## A0A286ZTM7, Uncharacterized protein, Sus scrofa

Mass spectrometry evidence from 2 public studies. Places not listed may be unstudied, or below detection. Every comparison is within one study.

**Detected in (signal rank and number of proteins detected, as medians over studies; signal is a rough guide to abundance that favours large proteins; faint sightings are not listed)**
- cecum: rank 4 of 3500 (1 study)
- duodenum: rank 4 of 3500 (1 study)
- proximal colon: rank 6 of 3500 (1 study)
- jejunum: rank 6 of 3500 (1 study)
- stomach fundus: rank 5 of 2400 (1 study)
- stomach pylorus: rank 8 of 3000 (1 study)
- distal colon: rank 9 of 3200 (1 study)
- oocytes: rank 130 of 1700 (1 study)
- ileum: rank 200 of 3300 (1 study)